Secreted proteome of cancer-associated fibroblasts from mouse B16.F10 melanomas (Atg5 flox/flox controls) (1 to 213 of 3418)

Cancer-associated fibroblasts were magnetically isolated from B16.F10 melanomas grown for about two weeks in mice, and the proteins they released into culture medium were analysed by mass spectrometry. These control animals carry loxP-flanked Atg5 alleles but no Cre recombinase, so their fibroblasts keep normal autophagy. Atg5 is needed to form autophagosomes, and the study compares these cells with fibroblasts in which Atg5 was deleted in α-SMA-expressing cells.

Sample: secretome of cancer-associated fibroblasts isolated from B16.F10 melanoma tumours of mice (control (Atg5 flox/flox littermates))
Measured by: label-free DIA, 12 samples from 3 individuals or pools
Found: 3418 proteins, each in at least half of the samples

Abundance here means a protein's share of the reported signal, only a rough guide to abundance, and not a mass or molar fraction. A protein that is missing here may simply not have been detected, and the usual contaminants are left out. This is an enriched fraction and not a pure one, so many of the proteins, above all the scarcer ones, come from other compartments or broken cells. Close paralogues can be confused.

Gapdh Glyceraldehyde-3-phosphate dehydrogenase [P16858]	30000 ppm, known location: cytoplasm and cytosol
Pkm Pyruvate kinase PKM [P52480]	25000 ppm, known location: cytoplasm and nucleus
Aldoa Fructose-bisphosphate aldolase A [P05064]	25000 ppm, known location: cytoplasm and myofibril
Mif Macrophage migration inhibitory factor [P34884]	24000 ppm, known location: secreted and cytoplasm
Hsp90b1 Endoplasmin [P08113]	16000 ppm, known location: endoplasmic reticulum and sarcoplasmic reticulum lumen
Ppia Peptidyl-prolyl cis-trans isomerase A [P17742]	15000 ppm, known location: cytoplasm and secreted
Eno1 Alpha-enolase [P17182]	15000 ppm, known location: cytoplasm and cell membrane
Gpnmb Transmembrane glycoprotein NMB [Q99P91]	14000 ppm, known location: cell membrane and melanosome membrane
Prdx1 Peroxiredoxin-1 [P35700]	14000 ppm, known location: cytoplasm
Pgk1 Phosphoglycerate kinase 1 [P09411]	13000 ppm, known location: cytoplasm and cytosol
Apoe Apolipoprotein E [P08226]	13000 ppm, known location: secreted and extracellular space
Actb/Actg1 Actin, cytoplasmic 1 [P60710]	12000 ppm, known location: cytoplasm and cytoskeleton
Nme1/Nme2 Nucleoside diphosphate kinase A [P15532]	11000 ppm, known location: cytoplasm and nucleus
Pgk2/Pgk1 Phosphoglycerate kinase 2 [P09041]	10000 ppm, known location: cytoplasm
B2m Beta-2-microglobulin [P01887]	10000 ppm, known location: secreted
Pgam1 Phosphoglycerate mutase 1 [Q9DBJ1]	10000 ppm
Ldha L-lactate dehydrogenase A chain [P06151]	9700 ppm, known location: cytoplasm
Tpi1 Triosephosphate isomerase [P17751]	8300 ppm, known location: cytoplasm
Ptgds Prostaglandin-H2 D-isomerase [O09114]	8000 ppm, known location: rough endoplasmic reticulum and nucleus
Gstp1 Glutathione S-transferase P 1 [P19157]	7200 ppm, known location: cytoplasm and mitochondrion
Hspa5 Endoplasmic reticulum chaperone BiP [P20029]	7000 ppm, known location: endoplasmic reticulum and melanosome
Rps27a/Uba52 Ubiquitin-ribosomal protein eS31 fusion protein [P62983]	6900 ppm, known location: cytoplasm and nucleus
Hspa2/Hspa8 Heat shock-related 70 kDa protein 2 [P17156]	6900 ppm, known location: cytoplasm and cytoskeleton
Rpl7a Large ribosomal subunit protein eL8 [P12970]	6000 ppm, known location: cytoplasm
Sparc SPARC [P07214]	6000 ppm, known location: secreted and extracellular space
Prdx4 Peroxiredoxin-4 [O08807]	5600 ppm, known location: cytoplasm and endoplasmic reticulum
Hspa8 Heat shock cognate 71 kDa protein [P63017]	5300 ppm, known location: cytoplasm and melanosome
Pdia3 Protein disulfide-isomerase A3 [P27773]	5300 ppm, known location: endoplasmic reticulum and melanosome
Lgals1 Galectin-1 [P16045]	5200 ppm, known location: secreted and extracellular space
Ywhaz 14-3-3 protein zeta/delta [P63101]	5000 ppm, known location: cytoplasm and melanosome
Pgd 6-phosphogluconate dehydrogenase, decarboxylating [Q9DCD0]	5000 ppm, known location: cytoplasm
Eef1a1 Elongation factor 1-alpha 1 [P10126]	4600 ppm, known location: cytoplasm and nucleus
Ctsd Cathepsin D [P18242]	4200 ppm, known location: lysosome and melanosome
Ganab Neutral alpha-glucosidase AB [Q8BHN3]	4000 ppm, known location: endoplasmic reticulum and Golgi
Vim Vimentin [P20152]	3900 ppm, known location: cytoplasm and cytoskeleton
Ldhb L-lactate dehydrogenase B chain [P16125]	3600 ppm, known location: cytoplasm and mitochondrion
H3c1/H3c2 Histone H3.1 [P68433]	3600 ppm, known location: nucleus and chromosome
Pcolce Procollagen C-endopeptidase enhancer 1 [Q61398]	3600 ppm, known location: secreted
Rps18 Small ribosomal subunit protein uS13 [P62270]	3600 ppm, known location: cytoplasm
Rpsa Small ribosomal subunit protein uS2 [P14206]	3500 ppm, known location: cell membrane and cytoplasm
Dbi Acyl-CoA-binding protein [P31786]	3400 ppm, known location: endoplasmic reticulum and Golgi
Eef2 Elongation factor 2 [P58252]	3400 ppm, known location: cytoplasm and nucleus
Arhgdia Rho GDP-dissociation inhibitor 1 [Q99PT1]	3400 ppm, known location: cytoplasm
Cst3 Cystatin-C [P21460]	3300 ppm, known location: secreted
Hsp90ab1 Heat shock protein HSP 90-beta [P11499]	3300 ppm, known location: cytoplasm and melanosome
Ywhae 14-3-3 protein epsilon [P62259]	3200 ppm, known location: nucleus and cytoplasm
Rps3 Small ribosomal subunit protein uS3 [P62908]	3100 ppm, known location: cytoplasm and nucleus
Plod1 Procollagen-lysine,2-oxoglutarate 5-dioxygenase 1 [Q9R0E2]	3100 ppm, known location: rough endoplasmic reticulum membrane
Tcp1 T-complex protein 1 subunit alpha [P11983]	3100 ppm, known location: cytoplasm and cytosol
Hnrnpa3 Heterogeneous nuclear ribonucleoprotein A3 [Q8BG05]	3000 ppm, known location: nucleus
Aebp1 Adipocyte enhancer-binding protein 1 [Q640N1]	3000 ppm, known location: secreted and cytoplasm
Rack1 Small ribosomal subunit protein RACK1 [P68040]	3000 ppm, known location: cell membrane and cytoplasm
Cpe Carboxypeptidase E [Q00493]	3000 ppm, known location: cytoplasmic vesicle and secretory vesicle
Gpi Glucose-6-phosphate isomerase [P06745]	2900 ppm, known location: cytoplasm and secreted
H4c1 Histone H4 [P62806]	2900 ppm, known location: nucleus and chromosome
Mdh2 Malate dehydrogenase, mitochondrial [P08249]	2900 ppm, known location: mitochondrion
H2bc14/H2bc9/H2bc18/… Histone H2B type 1-M [P10854]	2800 ppm, known location: nucleus and chromosome
Ywhag 14-3-3 protein gamma [P61982]	2800 ppm, known location: cytoplasm and cytosol
Hnrnpa2b1 Heterogeneous nuclear ribonucleoproteins A2/B1 [O88569]	2800 ppm, known location: nucleus and nucleoplasm
Hsp90aa1 Heat shock protein HSP 90-alpha [P07901]	2800 ppm, known location: nucleus and cytoplasm
Hint1 Adenosine 5'-monophosphoramidase HINT1 [P70349]	2700 ppm, known location: cytoplasm and nucleus
Pfn1 Profilin-1 [P62962]	2700 ppm, known location: cytoplasm and cytoskeleton
Rps3a Small ribosomal subunit protein eS1 [P97351]	2600 ppm, known location: cytoplasm and nucleus
Rps2 Small ribosomal subunit protein uS5 [P25444]	2600 ppm, known location: cytoplasm and nucleus
Got1 Aspartate aminotransferase, cytoplasmic [P05201]	2500 ppm, known location: cytoplasm
Calu Calumenin [O35887]	2500 ppm, known location: endoplasmic reticulum and Golgi
Nucb1 Nucleobindin-1 [Q02819]	2500 ppm, known location: Golgi and cytoplasm
Rps8 Small ribosomal subunit protein eS8 [P62242]	2500 ppm, known location: cytoplasm and membrane
Nckap1 Nck-associated protein 1 [P28660]	2400 ppm, known location: cell membrane and cell projection
Rps7 Small ribosomal subunit protein eS7 [P62082]	2400 ppm, known location: cytoplasm and cytoskeleton
Mtap S-methyl-5'-thioadenosine phosphorylase [Q9CQ65]	2400 ppm, known location: cytoplasm and nucleus
Rps4x Small ribosomal subunit protein eS4 [P62702]	2400 ppm, known location: cytoplasm and nucleus
Pebp1 Phosphatidylethanolamine-binding protein 1 [P70296]	2400 ppm, known location: cytoplasm
H2bc21 Histone H2B type 2-E [Q64524]	2300 ppm, known location: nucleus and chromosome
Tuba4a/Tuba1c Tubulin alpha-4A chain [P68368]	2300 ppm, known location: cytoplasm and cytoskeleton
Lgals3bp Galectin-3-binding protein [Q07797]	2300 ppm, known location: secreted and extracellular space
Rpl18 Large ribosomal subunit protein eL18 [P35980]	2300 ppm, known location: cytoplasm and cytosol
Rpl6 Large ribosomal subunit protein eL6 [P47911]	2300 ppm, known location: cytoplasm and cytosol
Rps19 Small ribosomal subunit protein eS19 [Q9CZX8]	2300 ppm, known location: cytoplasm and nucleus
Hspe1 10 kDa heat shock protein, mitochondrial [Q64433]	2200 ppm, known location: mitochondrion
Prdx6 Peroxiredoxin-6 [O08709]	2200 ppm, known location: cytoplasm and lysosome
Tuba1c Tubulin alpha-1C chain [P68373]	2200 ppm, known location: cytoplasm and cytoskeleton
Mdh1 Malate dehydrogenase, cytoplasmic [P14152]	2100 ppm, known location: cytoplasm and cytosol
Rps25 Small ribosomal subunit protein eS25 [P62852]	2000 ppm, known location: cytoplasm
H2ax Histone H2AX [P27661]	2000 ppm, known location: nucleus and chromosome
Tubb4b/Tubb5/Tubb2a/… Tubulin beta-4B chain [P68372]	1900 ppm, known location: cytoplasm and cytoskeleton
Rps5 Small ribosomal subunit protein uS7 [P97461]	1900 ppm, known location: cytoplasm and nucleus
Vcp Transitional endoplasmic reticulum ATPase [Q01853]	1900 ppm, known location: cytoplasm and cytosol
Tmsb10 Thymosin beta-10 [Q6ZWY8]	1800 ppm, known location: cytoplasm and cytoskeleton
Ncl Nucleolin [P09405]	1800 ppm, known location: nucleus and nucleolus
Rps21 Small ribosomal subunit protein eS21 [Q9CQR2]	1800 ppm, known location: cytoplasm and cytosol
Ctsb Cathepsin B [P10605]	1800 ppm, known location: lysosome and melanosome
Tubb5 Tubulin beta-5 chain [P99024]	1800 ppm, known location: cytoplasm and cytoskeleton
Tkt Transketolase [P40142]	1800 ppm
Akr1b1 Aldo-keto reductase family 1 member B1 [P45376]	1800 ppm, known location: cytoplasm
Rps6 Small ribosomal subunit protein eS6 [P62754]	1700 ppm, known location: cytoplasm and nucleus
Sparcl1 SPARC-like protein 1 [P70663]	1700 ppm, known location: secreted and extracellular space
Fabp5 Fatty acid-binding protein 5 [Q05816]	1700 ppm, known location: cytoplasm and nucleus
Rps14 Small ribosomal subunit protein uS11 [P62264]	1700 ppm, known location: cytoplasm and nucleus
Prkcsh Glucosidase 2 subunit beta [O08795]	1600 ppm, known location: endoplasmic reticulum
Rps9 Small ribosomal subunit protein uS4 [Q6ZWN5]	1600 ppm, known location: cytoplasm and nucleus
Tcn2 Transcobalamin-2 [O88968]	1600 ppm, known location: secreted
H1-2/H1-4/H1-3 Histone H1.2 [P15864]	1600 ppm, known location: nucleus and chromosome
Ctsa Lysosomal protective protein [P16675]	1600 ppm, known location: lysosome
Rps26 Small ribosomal subunit protein eS26 [P62855]	1500 ppm, known location: cytoplasm and cytosol
Vat1 Synaptic vesicle membrane protein VAT-1 homolog [Q62465]	1500 ppm, known location: cytoplasm and mitochondrion
Rps16 Small ribosomal subunit protein uS9 [P14131]	1500 ppm, known location: cytoplasm and nucleus
Eef1g Elongation factor 1-gamma [Q9D8N0]	1500 ppm
Rpl22 Large ribosomal subunit protein eL22 [P67984]	1500 ppm, known location: cytoplasm
Adsl Adenylosuccinate lyase [P54822]	1400 ppm
Ctsz Cathepsin Z [Q9WUU7]	1400 ppm, known location: lysosome
Serpinf1 Pigment epithelium-derived factor [P97298]	1400 ppm, known location: secreted and melanosome
H2ac4/H2ac6/H2ac7/… Histone H2A type 1-B [C0HKE1]	1400 ppm, known location: nucleus and chromosome
Rps20 Small ribosomal subunit protein uS10 [P60867]	1400 ppm, known location: cytoplasm
Rps23 Small ribosomal subunit protein uS12 [P62267]	1400 ppm, known location: cytoplasm and cytosol
Psma1 Proteasome subunit alpha type-1 [Q9R1P4]	1400 ppm, known location: cytoplasm and nucleus
Akr1a1 Aldo-keto reductase family 1 member A1 [Q9JII6]	1400 ppm, known location: cytoplasm and cytosol
Rps11 Small ribosomal subunit protein uS17 [P62281]	1400 ppm, known location: cytoplasm and nucleus
Rps13 Small ribosomal subunit protein uS15 [P62301]	1300 ppm, known location: cytoplasm and nucleus
Phgdh D-3-phosphoglycerate dehydrogenase [Q61753]	1300 ppm
Gcn1 Stalled ribosome sensor GCN1 [E9PVA8]	1300 ppm, known location: cytoplasm
Ecm1 Extracellular matrix protein 1 [Q61508]	1300 ppm, known location: secreted and extracellular space
Atp6ap1 V-type proton ATPase subunit S1 [Q9R1Q9]	1300 ppm, known location: endoplasmic reticulum and cytoplasmic vesicle
Msn Moesin [P26041]	1300 ppm, known location: cell membrane and cytoplasm
Rps15a Small ribosomal subunit protein uS8 [P62245]	1300 ppm, known location: cytoplasm and nucleus
Tpm3-rs7 Tropomyosin 3, related sequence 7 [D3Z2H9]	1300 ppm
Rpl27 Large ribosomal subunit protein eL27 [P61358]	1300 ppm, known location: cytoplasm and cytosol
Rplp2 Large ribosomal subunit protein P2 [P99027]	1300 ppm
Hnrnpk Heterogeneous nuclear ribonucleoprotein K [P61979]	1300 ppm, known location: cytoplasm and nucleus
Gstm1 Glutathione S-transferase Mu 1 [P10649]	1200 ppm, known location: cytoplasm
Rpl21 Large ribosomal subunit protein eL21 [O09167]	1200 ppm, known location: cytoplasm and cytosol
Hmgb1 High mobility group protein B1 [P63158]	1200 ppm, known location: nucleus and cytoplasm
Prph/Vim Peripherin [P15331]	1200 ppm, known location: cytoplasm and cytoskeleton
Rpl15 Large ribosomal subunit protein eL15 [Q9CZM2]	1200 ppm, known location: cytoplasm
Gpc1 Glypican-1 [Q9QZF2]	1200 ppm, known location: cell membrane and endosome
C2 Complement C2 [P21180]	1200 ppm, known location: secreted and cell surface
Atox1 Copper transport protein ATOX1 [O08997]	1200 ppm
Reps1 RalBP1-associated Eps domain-containing protein 1 [O54916]	1200 ppm, known location: membrane and clathrin-coated pit
Fasn Fatty acid synthase [P19096]	1200 ppm, known location: cytoplasm and melanosome
Rpl35a Large ribosomal subunit protein eL33 [O55142]	1200 ppm, known location: cytoplasm
Ca6 Carbonic anhydrase 6 [P18761]	1200 ppm, known location: secreted
Aven Cell death regulator Aven [Q9D9K3]	1200 ppm, known location: endomembrane system
Got2 Aspartate aminotransferase, mitochondrial [P05202]	1200 ppm, known location: mitochondrion and cell membrane
Cfl1 Cofilin-1 [P18760]	1200 ppm, known location: nucleus and cytoplasm
Pdia4 Protein disulfide-isomerase A4 [P08003]	1200 ppm, known location: endoplasmic reticulum and melanosome
Taldo1 Transaldolase [Q93092]	1200 ppm, known location: nucleus and cytoplasm
H1-4 Histone H1.4 [P43274]	1100 ppm, known location: nucleus and chromosome
Scpep1 Retinoid-inducible serine carboxypeptidase [Q920A5]	1100 ppm, known location: secreted
Pcbp1 Poly(rC)-binding protein 1 [P60335]	1100 ppm, known location: nucleus and cytoplasm
Ckb Creatine kinase B-type [Q04447]	1100 ppm, known location: cytoplasm and cytosol
Ran GTP-binding nuclear protein Ran [P62827]	1100 ppm, known location: nucleus and cytoplasm
Rpl14 Large ribosomal subunit protein eL14 [Q9CR57]	1100 ppm, known location: cytoplasm
Fbln5 Fibulin-5 [Q9WVH9]	1100 ppm, known location: secreted and extracellular space
Rpl5 Large ribosomal subunit protein uL18 [P47962]	1100 ppm, known location: cytoplasm and nucleus
Calr Calreticulin [P14211]	1100 ppm, known location: endoplasmic reticulum and cytoplasm
Cltc Clathrin heavy chain 1 [Q68FD5]	1100 ppm, known location: cytoplasmic vesicle membrane and membrane
Wdr1 WD repeat-containing protein 1 [O88342]	1100 ppm, known location: cytoplasm and cytoskeleton
Hexa Beta-hexosaminidase subunit alpha [P29416]	1100 ppm, known location: lysosome
Psma6 Proteasome subunit alpha type-6 [Q9QUM9]	1100 ppm, known location: cytoplasm and nucleus
Hnrnpa1 Heterogeneous nuclear ribonucleoprotein A1 [P49312]	1100 ppm, known location: nucleus and cytoplasm
Akr1e2 1,5-anhydro-D-fructose reductase [Q9DCT1]	1100 ppm, known location: cytoplasm
Rpl13 Large ribosomal subunit protein eL13 [P47963]	1100 ppm, known location: cytoplasm
Rps17 Small ribosomal subunit protein eS17 [P63276]	1100 ppm, known location: cytoplasm and nucleus
Actn4 Alpha-actinin-4 [P57780]	1100 ppm, known location: nucleus and cytoplasm
Rps29 Small ribosomal subunit protein uS14 [P62274]	1100 ppm, known location: cytoplasm and cytosol
Gars1 Glycine--tRNA ligase [Q9CZD3]	1000 ppm, known location: cytoplasm and mitochondrion
Psat1 Phosphoserine aminotransferase [Q99K85]	1000 ppm
Txnrd1 Thioredoxin reductase 1, cytoplasmic [Q9JMH6]	1000 ppm, known location: cytoplasm
Ftl1 Ferritin light chain 1 [P29391]	1000 ppm, known location: cytoplasm and cytoplasmic vesicle
Ptma Prothymosin alpha [P26350]	1000 ppm, known location: nucleus
Tpt1 Translationally-controlled tumor protein [P63028]	1000 ppm, known location: cytoplasm
Rpl36 Large ribosomal subunit protein eL36 [P47964]	1000 ppm, known location: cytoplasm and cytosol
Set Protein SET [Q9EQU5]	1000 ppm, known location: cytoplasm and cytosol
Eif3g Eukaryotic translation initiation factor 3 subunit G [Q9Z1D1]	1000 ppm, known location: cytoplasm and nucleus
Fdps Farnesyl pyrophosphate synthase [Q920E5]	1000 ppm, known location: cytoplasm
Rpl4 Large ribosomal subunit protein uL4 [Q9D8E6]	990 ppm, known location: cytoplasm
Fkbp4 Peptidyl-prolyl cis-trans isomerase FKBP4 [P30416]	970 ppm, known location: cytoplasm and cytosol
Cct4 T-complex protein 1 subunit delta [P80315]	970 ppm, known location: cytoplasm and melanosome
Rpl10 Large ribosomal subunit protein uL16 [Q6ZWV3]	970 ppm, known location: cytoplasm
Nrcam Neuronal cell adhesion molecule [Q810U4]	970 ppm, known location: cell membrane and cell projection
P4hb Protein disulfide-isomerase [P09103]	960 ppm, known location: endoplasmic reticulum and melanosome
Ugp2 UTP--glucose-1-phosphate uridylyltransferase [Q91ZJ5]	950 ppm, known location: cytoplasm
Txn Thioredoxin [P10639]	950 ppm, known location: nucleus and cytoplasm
Fn1 Fibronectin [P11276]	940 ppm, known location: secreted and extracellular space
Dag1 Dystroglycan 1 [Q62165]	940 ppm, known location: secreted and extracellular space
Rps28 Small ribosomal subunit protein eS28 [P62858]	930 ppm, known location: cytoplasm and cytosol
Rbm3 RNA-binding protein 3 [O89086]	930 ppm, known location: nucleus and cytoplasm
Adamts1 A disintegrin and metalloproteinase with thrombospondin motifs 1 [P97857]	930 ppm, known location: secreted and extracellular space
Gns N-acetylglucosamine-6-sulfatase [Q8BFR4]	930 ppm, known location: lysosome
Dars1 Aspartate--tRNA ligase, cytoplasmic [Q922B2]	920 ppm, known location: cytoplasm
Hyou1 Hypoxia up-regulated protein 1 [Q9JKR6]	920 ppm, known location: endoplasmic reticulum
Rpl13a Large ribosomal subunit protein uL13 [P19253]	920 ppm, known location: cytoplasm
Eef1b Elongation factor 1-beta [O70251]	910 ppm
Dpysl2 Dihydropyrimidinase-related protein 2 [O08553]	910 ppm, known location: cytoplasm and cytosol
Prdx2 Peroxiredoxin-2 [Q61171]	900 ppm, known location: cytoplasm
Sdcbp Syntenin-1 [O08992]	900 ppm, known location: cell junction and focal adhesion
Psap Prosaposin [Q61207]	890 ppm, known location: secreted and lysosome
Cd44 CD44 antigen [P15379]	890 ppm, known location: cell membrane and cell projection
Aldh1l1 Cytosolic 10-formyltetrahydrofolate dehydrogenase [Q8R0Y6]	890 ppm, known location: cytoplasm and cytosol
Myl6 Myosin light polypeptide 6 [Q60605]	890 ppm
St13 Hsc70-interacting protein [Q99L47]	880 ppm, known location: cytoplasm
Rpl31 Large ribosomal subunit protein eL31 [P62900]	880 ppm, known location: cytoplasm
Npm1 Nucleophosmin [Q61937]	880 ppm, known location: nucleus and nucleolus
Esd S-formylglutathione hydrolase [Q9R0P3]	880 ppm, known location: cytoplasm and cytoplasmic vesicle
Rpl7 Large ribosomal subunit protein uL30 [P14148]	870 ppm, known location: cytoplasm
Rpl8 Large ribosomal subunit protein uL2 [P62918]	870 ppm, known location: cytoplasm
Fv4 Retrovirus-related Env polyprotein from Fv-4 locus [P11370]	860 ppm
Mydgf Myeloid-derived growth factor [Q9CPT4]	860 ppm, known location: secreted and endoplasmic reticulum
Pa2g4 Proliferation-associated protein 2G4 [P50580]	860 ppm, known location: cytoplasm and nucleus
Hnrnpu Heterogeneous nuclear ribonucleoprotein U [Q8VEK3]	850 ppm, known location: nucleus and chromosome
Rpl28 Large ribosomal subunit protein eL28 [P41105]	840 ppm, known location: cytoplasm
Lta4h Leukotriene A-4 hydrolase [P24527]	840 ppm, known location: cytoplasm
Psma7 Proteasome subunit alpha type-7 [Q9Z2U0]	840 ppm, known location: cytoplasm and nucleus

Glycolytic enzymes (Gapdh, Pkm, Aldoa, Eno1, Pgk1, Ldha), chaperones and ribosomal proteins rank high, so much of this medium's content probably comes from cell leakage or turnover rather than classical secretion. Typical fibroblast secreted proteins such as Sparc, Pcolce, Apoe, Cst3 and the collagen-modifying enzyme Plod1 are also prominent. The melanocyte proteins Pmel and Tyrp1 rank above Pcolce, Cst3 and Plod1, which points to carryover of melanoma cells or their debris into the fibroblast preparation, so the sample is not purely fibroblast-derived. Values are percentage shares of the total signal, not absolute amounts, and the 12 replicates come from only 3 mice.